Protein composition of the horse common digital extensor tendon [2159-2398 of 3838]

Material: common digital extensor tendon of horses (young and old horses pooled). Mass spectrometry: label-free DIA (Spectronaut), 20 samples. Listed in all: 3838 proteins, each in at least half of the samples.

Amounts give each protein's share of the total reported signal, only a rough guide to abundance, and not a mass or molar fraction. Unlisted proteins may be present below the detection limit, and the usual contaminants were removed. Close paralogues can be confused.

2159. NFYC – Nuclear transcription factor Y subunit gamma [19 ppm, detected in 19 of 20]
2160. TOM1 – Target of myb1 membrane trafficking protein [19 ppm]
2161. AGO2 – Protein argonaute-2 [19 ppm]
2162. AP3M1 – AP-3 complex subunit mu-1 [19 ppm]
2163. KLC4 – Kinesin light chain [19 ppm, detected in 18 of 20]
2164. DGKA – Diacylglycerol kinase [19 ppm, detected in 19 of 20]
2165. U2AF2 – Splicing factor U2AF subunit [19 ppm]
2166. NOVA1 – NOVA alternative splicing regulator 1 [19 ppm, detected in 18 of 20]
2167. AP1M1 – Adaptor related protein complex 1 subunit mu 1 [19 ppm]
2168. TOM1L2 – Target of myb1 like 2 membrane trafficking protein [19 ppm, detected in 19 of 20]
2169. HPCAL1 – Hippocalcin-like protein 1 [19 ppm]
2170. TRIP6 – Thyroid hormone receptor interactor 6 [19 ppm]
2171. NUDCD2 – NudC domain containing 2 [19 ppm]
2172. PTGR3 – Prostaglandin reductase 3 [19 ppm, detected in 17 of 20]
2173. FRG1 – FSHD region 1 [19 ppm]
2174. MT-ND1 – NADH-ubiquinone oxidoreductase chain 1 [19 ppm, detected in 13 of 20]
2175. IFIT5 – Interferon induced protein with tetratricopeptide repeats 5 [19 ppm]
2176. CARS1 – Cysteine--tRNA ligase, cytoplasmic [19 ppm, detected in 17 of 20]
2177. ARMC10 – Armadillo repeat containing 10 [18 ppm]
2178. LTF – Lactotransferrin [18 ppm, detected in 19 of 20]
2179. SORT1 – Sortilin 1 [18 ppm, detected in 15 of 20]
2180. UBLCP1 – Ubiquitin-like domain-containing CTD phosphatase 1 [18 ppm]
2181. AASDHPPT – L-aminoadipate-semialdehyde dehydrogenase-phosphopantetheinyl transferase [18 ppm, detected in 18 of 20]
2182. SEPTIN6 – Septin [18 ppm]
2183. NHERF2 – Na(+)/H(+) exchange regulatory cofactor NHE-RF [18 ppm]
2184. EMILIN2 – Elastin microfibril interfacer 2 [18 ppm, detected in 18 of 20]
2185. TOLLIP – Toll interacting protein [18 ppm, detected in 19 of 20]
2186. TPR – Nucleoprotein TPR [18 ppm]
2187. SDCBP – Syndecan binding protein [18 ppm]
2188. DHFR – Dihydrofolate reductase [18 ppm, detected in 16 of 20]
2189. WDR82 – WD repeat domain 82 [18 ppm]
2190. BOLA1 – BolA family member 1 [18 ppm]
2191. FHL5 – Four and a half LIM domains protein 5 [18 ppm, detected in 18 of 20]
2192. POFUT1 – GDP-fucose protein O-fucosyltransferase 1 [18 ppm]
2193. NUDT16 – U8 snoRNA-decapping enzyme [18 ppm, detected in 19 of 20]
2194. ITGAX – Integrin subunit alpha X [18 ppm, detected in 17 of 20]
2195. A0A3Q2GWK9 – Eukaryotic translation initiation factor 3 30 kDa subunit [18 ppm, detected in 18 of 20]
2196. PTRH2 – peptidyl-tRNA hydrolase [18 ppm]
2197. NCEH1 – Neutral cholesterol ester hydrolase 1 [18 ppm]
2198. TIMM44 – Translocase of inner mitochondrial membrane 44 [18 ppm]
2199. L3HYPDH – trans-L-3-hydroxyproline dehydratase [18 ppm]
2200. SRRT – Arsenite-resistance protein 2 [18 ppm]
2201. LOC100058979 – Proteasome assembly chaperone 2 [18 ppm]
2202. PTPN1 – protein-tyrosine-phosphatase [18 ppm, detected in 18 of 20]
2203. SMAP1 – Small ArfGAP 1 [18 ppm, detected in 16 of 20]
2204. RIPK1 – Receptor interacting serine/threonine kinase 1 [18 ppm, detected in 16 of 20]
2205. CHP1 – Calcineurin B homologous protein 1 [18 ppm]
2206. ART4 – NAD(P)(+)--arginine ADP-ribosyltransferase [18 ppm, detected in 18 of 20]
2207. ABAT – 4-aminobutyrate aminotransferase, mitochondrial [18 ppm]
2208. STEAP4 – STEAP4 metalloreductase [18 ppm]
2209. APIP – Methylthioribulose-1-phosphate dehydratase [18 ppm]
2210. TPPP – Tubulin polymerization promoting protein [18 ppm]
2211. IBA57 – Iron-sulfur cluster assembly factor IBA57 [18 ppm]
2212. SNX7 – Sorting nexin 7 [18 ppm]
2213. GSTZ1 – maleylacetoacetate isomerase [18 ppm, detected in 18 of 20]
2214. ADAM17 – ADAM metallopeptidase domain 17 [18 ppm, detected in 18 of 20]
2215. NCKAP1 – Nck-associated protein 1 [18 ppm]
2216. EIF3D – Eukaryotic translation initiation factor 3 subunit D [18 ppm]
2217. PTPN23 – Protein tyrosine phosphatase non-receptor type 23 [18 ppm]
2218. SAA1 – Serum amyloid A protein [18 ppm, detected in 10 of 20]
2219. LOC111769984 – Latherin [18 ppm, detected in 19 of 20]
2220. ERBIN – Erbb2 interacting protein [18 ppm, detected in 15 of 20]
2221. WASL – WASP like actin nucleation promoting factor [18 ppm]
2222. NDUFB4 – NADH dehydrogenase [ubiquinone] 1 beta subcomplex subunit 4 [18 ppm, detected in 19 of 20]
2223. CCDC6 – Coiled-coil domain containing 6 [18 ppm]
2224. BAG1 – BAG family molecular chaperone regulator 1 [18 ppm]
2225. MYO6 – Unconventional myosin-VI [18 ppm, detected in 19 of 20]
2226. YIPF5 – Protein YIPF [18 ppm, detected in 18 of 20]
2227. XRCC1 – X-ray repair cross complementing 1 [18 ppm, detected in 19 of 20]
2228. BCKDHA – 2-oxoisovalerate dehydrogenase subunit alpha [18 ppm]
2229. LOC100147364 – 2-iminobutanoate/2-iminopropanoate deaminase [18 ppm, detected in 19 of 20]
2230. CASK – Calcium/calmodulin dependent serine protein kinase [18 ppm]
2231. NDUFS7 – NADH dehydrogenase [ubiquinone] iron-sulfur protein 7, mitochondrial [18 ppm]
2232. LOC100053137 – Citrate transport protein [18 ppm]
2233. MOSPD2 – Motile sperm domain containing 2 [18 ppm, detected in 19 of 20]
2234. SMARCE1 – SWI/SNF related, matrix associated, actin dependent regulator of chromatin, subfamily e, member 1 [18 ppm, detected in 19 of 20]
2235. GGH – folate gamma-glutamyl hydrolase [18 ppm, detected in 15 of 20]
2236. HMGCL – Hydroxymethylglutaryl-CoA lyase, mitochondrial [18 ppm]
2237. LARP1 – La ribonucleoprotein 1, translational regulator [18 ppm, detected in 17 of 20]
2238. LOC100060748 – RAS p21 protein activator 4 [18 ppm, detected in 19 of 20]
2239. C1R – complement subcomponent C1r [18 ppm, detected in 19 of 20]
2240. SLC25A6 – ADP/ATP translocase [17 ppm]
2241. CXorf38 – Chromosome X open reading frame 38 [17 ppm, detected in 19 of 20]
2242. AACS – Acetoacetyl-CoA synthetase [17 ppm, detected in 19 of 20]
2243. SIRT2 – NAD-dependent protein deacetylase [17 ppm]
2244. CBX1 – Chromobox 1 [17 ppm]
2245. LOC100049837 – arylamine N-acetyltransferase [17 ppm]
2246. MAPRE2 – Microtubule-associated protein RP/EB family member 2 [17 ppm]
2247. GBA1 – Glucosylceramidase [17 ppm, detected in 17 of 20]
2248. CISD2 – CDGSH iron-sulfur domain-containing protein 2 [17 ppm]
2249. TUBG2 – Tubulin gamma chain [17 ppm, detected in 18 of 20]
2250. NAALADL2 – N-acetylated alpha-linked acidic dipeptidase like 2 [17 ppm, detected in 16 of 20]
2251. TOMM34 – Translocase of outer mitochondrial membrane 34 [17 ppm, detected in 19 of 20]
2252. TMEM11 – Transmembrane protein 11 [17 ppm, detected in 16 of 20]
2253. SART3 – Spliceosome associated factor 3, U4/U6 recycling protein [17 ppm, detected in 19 of 20]
2254. RMDN3 – Regulator of microtubule dynamics protein 3 [17 ppm]
2255. RAB12 – RAB12, member RAS onco family [17 ppm]
2256. CCDC47 – PAT complex subunit CCDC47 [17 ppm]
2257. UBE2R2 – Ubiquitin conjugating enzyme E2 R2 [17 ppm, detected in 13 of 20]
2258. TBL2 – Transducin beta like 2 [17 ppm, detected in 18 of 20]
2259. RBFOX2 – RNA binding protein fox-1 homolog 2 [17 ppm, detected in 18 of 20]
2260. SAFB – Scaffold attachment factor B [17 ppm, detected in 17 of 20]
2261. SEC24C – SEC24 homolog C, COPII coat complex component [17 ppm]
2262. DPYD – Dihydropyrimidine dehydrogenase [17 ppm, detected in 19 of 20]
2263. PIN4 – Peptidyl-prolyl cis-trans isomerase [17 ppm]
2264. WDR91 – WD repeat-containing protein 91 [17 ppm, detected in 19 of 20]
2265. GCLC – Glutamate--cysteine ligase [17 ppm]
2266. LRRFIP2 – Leucine-rich repeat flightless-interacting protein 2 [17 ppm, detected in 19 of 20]
2267. PARVB – Parvin beta [17 ppm]
2268. CD2BP2 – CD2 cytoplasmic tail binding protein 2 [17 ppm, detected in 17 of 20]
2269. VKORC1L1 – vitamin-K-epoxide reductase (warfarin-sensitive) [17 ppm, detected in 19 of 20]
2270. DNAJA3 – DnaJ heat shock protein family (Hsp40) member A3 [17 ppm, detected in 16 of 20]
2271. GFPT1 – glutamine--fructose-6-phosphate transaminase (isomerizing) [17 ppm]
2272. OTULINL – OTU deubiquitinase with linear linkage specificity like [17 ppm, detected in 17 of 20]
2273. STAM2 – Signal transducing adaptor molecule 2 [17 ppm, detected in 15 of 20]
2274. METTL16 – U6 small nuclear RNA (adenine-(43)-N(6))-methyltransferase [17 ppm, detected in 14 of 20]
2275. TIMM50 – Mitochondrial import inner membrane translocase subunit TIM50 [17 ppm, detected in 13 of 20]
2276. LOC100630020 – Uncharacterized protein [17 ppm, detected in 19 of 20]
2277. SMAP2 – Small ArfGAP2 [17 ppm, detected in 16 of 20]
2278. GRHPR – Glyoxylate and hydroxypyruvate reductase [17 ppm, detected in 17 of 20]
2279. LOC105761007 – GB1/RHD3-type G domain-containing protein [17 ppm, detected in 18 of 20]
2280. AIF1 – Allograft inflammatory factor 1 [17 ppm, detected in 19 of 20]
2281. RAB27A – Ras-related protein Rab-27A [17 ppm, detected in 17 of 20]
2282. SUPT4H1 – SPT4 homolog, DSIF elongation factor subunit [17 ppm, detected in 14 of 20]
2283. NEK9 – non-specific serine/threonine protein kinase [17 ppm, detected in 19 of 20]
2284. PPP2R5A – Serine/threonine-protein phosphatase 2A 56 kDa regulatory subunit [17 ppm]
2285. GPX8 – Glutathione peroxidase [17 ppm, detected in 15 of 20]
2286. LYPLA2 – palmitoyl-protein hydrolase [17 ppm, detected in 16 of 20]
2287. GNPNAT1 – Glucosamine 6-phosphate N-acetyltransferase [17 ppm]
2288. LOC111771768 – BTB domain-containing protein [17 ppm]
2289. ZC3H15 – Zinc finger CCCH domain-containing protein 15 [17 ppm]
2290. AMPH – Amphiphysin [17 ppm, detected in 18 of 20]
2291. NFIX – Nuclear factor 1 [17 ppm]
2292. HMGB3 – High mobility group box 3 [17 ppm, detected in 19 of 20]
2293. LAMA2 – Laminin subunit alpha 2 [17 ppm, detected in 17 of 20]
2294. ACSS3 – Acyl-CoA synthetase short-chain family member 3, mitochondrial [17 ppm, detected in 19 of 20]
2295. LYPLAL1 – palmitoyl-protein hydrolase [17 ppm, detected in 19 of 20]
2296. SULT1B1 – Sulfotransferase [17 ppm, detected in 17 of 20]
2297. FERMT3 – FERM domain containing kindlin 3 [17 ppm]
2298. LOC100066738 – C-type lectin domain-containing protein [17 ppm, detected in 19 of 20]
2299. STAT1 – Signal transducer and activator of transcription [17 ppm]
2300. MMAB – Metabolism of cobalamin associated B [17 ppm, detected in 18 of 20]
2301. SAP18 – Histone deacetylase complex subunit SAP18 [17 ppm, detected in 17 of 20]
2302. OGA – O-GlcNAcase [17 ppm, detected in 18 of 20]
2303. TMEM106B – Transmembrane protein 106B [17 ppm, detected in 19 of 20]
2304. OTOR – Otoraplin [17 ppm, detected in 19 of 20]
2305. RFTN1 – Raftlin, lipid raft linker 1 [17 ppm]
2306. TARDBP – TAR DNA-binding protein 43 [17 ppm]
2307. RAD21 – RAD21 cohesin complex component [17 ppm, detected in 19 of 20]
2308. CUTC – Copper homeostasis protein cutC homolog [17 ppm, detected in 16 of 20]
2309. CSRP3 – Cysteine and glycine rich protein 3 [17 ppm, detected in 17 of 20]
2310. RPS24 – 40S ribosomal protein S24 [17 ppm]
2311. SPR – Sepiapterin reductase [17 ppm]
2312. BCR – BCR activator of RhoGEF and GTPase [16 ppm, detected in 18 of 20]
2313. PPIL3 – Peptidyl-prolyl cis-trans isomerase [16 ppm, detected in 18 of 20]
2314. PYCR2 – Pyrroline-5-carboxylate reductase [16 ppm, detected in 19 of 20]
2315. SLTM – SAFB like transcription modulator [16 ppm]
2316. ELMO1 – Engulfment and cell motility 1 [16 ppm]
2317. RAB32 – Ras-related protein Rab [16 ppm]
2318. HCLS1 – Hematopoietic cell-specific Lyn substrate 1 [16 ppm]
2319. SAMM50 – SAMM50 sorting and assembly machinery component [16 ppm]
2320. RHOT1 – Ras homolog family member T1 [16 ppm]
2321. MYO18A – Myosin XVIIIA [16 ppm, detected in 19 of 20]
2322. DDX23 – RNA helicase [16 ppm, detected in 16 of 20]
2323. SRP19 – Signal recognition particle 19 kDa protein [16 ppm, detected in 18 of 20]
2324. SNCG – Gamma-synuclein [16 ppm]
2325. ABCE1 – ATP binding cassette subfamily E member 1 [16 ppm]
2326. ITGA2 – Integrin subunit alpha 2 [16 ppm, detected in 17 of 20]
2327. TSG101 – Tumor susceptibility 101 [16 ppm]
2328. CD36 – Platelet glycoprotein 4 [16 ppm, detected in 19 of 20]
2329. SPARC – SPARC [16 ppm]
2330. DSC3 – Desmocollin 3 [16 ppm, detected in 13 of 20]
2331. SNF8 – Vacuolar-sorting protein SNF8 [16 ppm, detected in 19 of 20]
2332. SVIL – Supervillin [16 ppm]
2333. PRNP – Major prion protein [16 ppm]
2334. CHMP6 – Charged multivesicular body protein 6 [16 ppm]
2335. COMMD7 – COMM domain containing 7 [16 ppm, detected in 16 of 20]
2336. COX7A2L – Cytochrome c oxidase subunit 7A2 like [16 ppm, detected in 19 of 20]
2337. SGSH – N-sulfoglucosamine sulfohydrolase [16 ppm, detected in 18 of 20]
2338. MTCH1 – Mitochondrial carrier 1 [16 ppm, detected in 16 of 20]
2339. GABPA – GA binding protein transcription factor subunit alpha [16 ppm, detected in 18 of 20]
2340. AP3D1 – Adaptor related protein complex 3 subunit delta 1 [16 ppm]
2341. MOGS – Mannosyl-oligosaccharide glucosidase [16 ppm, detected in 19 of 20]
2342. CTBP2 – C-terminal binding protein 2 [16 ppm]
2343. THTPA – Thiamine-triphosphatase [16 ppm, detected in 17 of 20]
2344. CAMK1D – Calcium/calmodulin dependent protein kinase ID [16 ppm, detected in 19 of 20]
2345. ITSN1 – Intersectin 1 [16 ppm, detected in 17 of 20]
2346. STARD10 – StAR related lipid transfer domain containing 10 [16 ppm, detected in 17 of 20]
2347. EIF3L – Eukaryotic translation initiation factor 3 subunit L [16 ppm]
2348. ACSL5 – Long-chain-fatty-acid--CoA ligase [16 ppm]
2349. CHCHD2 – Coiled-coil-helix-coiled-coil-helix domain containing 2 [16 ppm, detected in 18 of 20]
2350. SRPRA – SRP receptor subunit alpha [16 ppm]
2351. APOM – Apolipoprotein M [16 ppm, detected in 16 of 20]
2352. ACAP2 – Arf-GAP with coiled-coil, ANK repeat and PH domain-containing protein [16 ppm]
2353. MCU – Calcium uniporter protein [16 ppm, detected in 18 of 20]
2354. HYI – Putative hydroxypyruvate isomerase [16 ppm]
2355. GIT2 – GIT ArfGAP 2 [16 ppm]
2356. BCLAF1 – BCL2 associated transcription factor 1 [16 ppm]
2357. CPT2 – Carnitine O-palmitoyltransferase 2, mitochondrial [16 ppm]
2358. ARL2BP – ADP-ribosylation factor-like protein 2-binding protein [16 ppm, detected in 19 of 20]
2359. RABEP2 – Rab GTPase-binding effector protein 2 [16 ppm, detected in 17 of 20]
2360. PRKG1 – cGMP-dependent protein kinase [16 ppm]
2361. PRKAR2A – cAMP-dependent protein kinase type II-alpha regulatory subunit [16 ppm]
2362. ATP6V1H – V-type proton ATPase subunit H [16 ppm, detected in 19 of 20]
2363. EXOC2 – Exocyst complex component 2 [16 ppm]
2364. PCYT1A – choline-phosphate cytidylyltransferase [16 ppm, detected in 18 of 20]
2365. CPNE8 – Copine 8 [16 ppm]
2366. STK4 – Serine/threonine-protein kinase 4 [16 ppm]
2367. MPP1 – 55 kDa erythrocyte membrane protein [16 ppm]
2368. P4HA1 – Prolyl 4-hydroxylase subunit alpha-1 [16 ppm, detected in 19 of 20]
2369. APBB1IP – Amyloid beta A4 precursor protein-binding family B member 1-interacting protein [16 ppm, detected in 19 of 20]
2370. TMEM167A – Protein kish-A [16 ppm, detected in 13 of 20]
2371. SMYD5 – Histone-lysine N-trimethyltransferase SMYD5 [16 ppm, detected in 19 of 20]
2372. CDC5L – Cell division cycle 5 like [16 ppm]
2373. KYAT1 – Kynurenine aminotransferase 1 [16 ppm, detected in 19 of 20]
2374. PRPSAP2 – Phosphoribosyl pyrophosphate synthase-associated protein 2 [16 ppm]
2375. DNASE2 – Deoxyribonuclease-2-alpha [16 ppm, detected in 18 of 20]
2376. PAPSS1 – 3'-phosphoadenosine 5'-phosphosulfate synthase 1 [16 ppm, detected in 19 of 20]
2377. PSPH – Phosphoserine phosphatase [16 ppm, detected in 17 of 20]
2378. ERI3 – ERI1 exoribonuclease family member 3 [16 ppm, detected in 18 of 20]
2379. AVEN – Apoptosis and caspase activation inhibitor [16 ppm, detected in 19 of 20]
2380. AFAP1L2 – Actin filament associated protein 1 like 2 [16 ppm]
2381. TRIM16 – Tripartite motif containing 16 [16 ppm, detected in 18 of 20]
2382. EPM2AIP1 – EPM2A interacting protein 1 [16 ppm]
2383. PPP2R5E – Serine/threonine-protein phosphatase 2A 56 kDa regulatory subunit [16 ppm]
2384. AP2A2 – AP-2 complex subunit alpha [16 ppm]
2385. CYP20A1 – Cytochrome P450 family 20 subfamily A member 1 [16 ppm]
2386. DDX42 – RNA helicase [16 ppm, detected in 19 of 20]
2387. LOC100051526 – Low affinity immunoglobulin gamma Fc region receptor III-A [16 ppm, detected in 19 of 20]
2388. LOC100061763 – Pregnancy zone protein [16 ppm]
2389. TRADD – Tumor necrosis factor receptor type 1-associated DEATH domain protein [16 ppm]
2390. PCCB – Propionyl-CoA carboxylase beta chain, mitochondrial [16 ppm, detected in 19 of 20]
2391. PFDN5 – Prefoldin subunit 5 [16 ppm, detected in 19 of 20]
2392. CFAP20 – Cilia- and flagella-associated protein 20 [16 ppm, detected in 10 of 20]
2393. TK2 – Thymidine kinase 2 [16 ppm, detected in 18 of 20]
2394. ARHGAP6 – Rho GTPase activating protein 6 [16 ppm, detected in 16 of 20]
2395. RPS15 – 40S ribosomal protein S15 [16 ppm]
2396. ENAH – ENAH actin regulator [16 ppm, detected in 16 of 20]
2397. LOC111775633 – Pro-cathepsin H [16 ppm, detected in 19 of 20]
2398. NPEPL1 – Aminopeptidase like 1 [16 ppm]